Title: Drosophila melanogaster Probable small nuclear ribonucleoprotein E (SmE)

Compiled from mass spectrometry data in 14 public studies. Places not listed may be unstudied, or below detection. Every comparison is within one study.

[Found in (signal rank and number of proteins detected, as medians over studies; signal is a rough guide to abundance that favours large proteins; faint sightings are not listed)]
• S2 cells (Drosophila melanogaster with Cricket paralysis virus) | #720 of 1400 (1 study)
• S2 cells | #750 of 1400 (1 study)
• S2R+ cells | #1400 of 4200 (1 study)
• head | #1900 of 5100 (2 studies, 1800 to 2000)
• whole body | #2300 of 4900 (2 studies, 1600 to 3000)
• prepupa | #3500 of 6900 (1 study)
• testis | #3300 of 5700 (1 study)

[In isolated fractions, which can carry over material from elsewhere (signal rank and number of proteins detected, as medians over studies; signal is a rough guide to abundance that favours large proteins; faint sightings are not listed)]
• embryo, nucleus | #120 of 3600 (1 study)
• L2-4 cells, chromatin | #350 of 3400 (1 study)
• L2-4 cells, final pellet | #380 of 3300 (1 study)
• L2-4 cells, soluble nuclear extract | #580 of 3800 (1 study)
• L2-4 cells, membranes | #650 of 3900 (1 study)
• Kc167 cells, nucleus | #750 of 3600 (1 study)
• L2-4 cells, cytoplasm | #820 of 3300 (1 study)
• S2 cells, lipid droplets | #1100 of 4100 (1 study)

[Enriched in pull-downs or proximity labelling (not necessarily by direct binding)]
• NeutrAvidin pull-downs of biotinylated proteins from fat body of Drosophila melanogaster larvae 6 h after wing imaginal disc ablation | cytosolic V5-TurboID vs lacZ without TurboID | quantified only in cytosolic V5-TurboID (n=3)
• anti-FLAG pull-downs from Drosophila melanogaster ovaries | H2A.Z-FlagHA pull-down vs control pull-down | quantified only in H2A.Z bait (n=3)
• anti-HA pull-downs from wing imaginal discs of third-instar Drosophila melanogaster larvae | SmD3::HA pull-down vs no-tag control | 9.7-fold (n=4)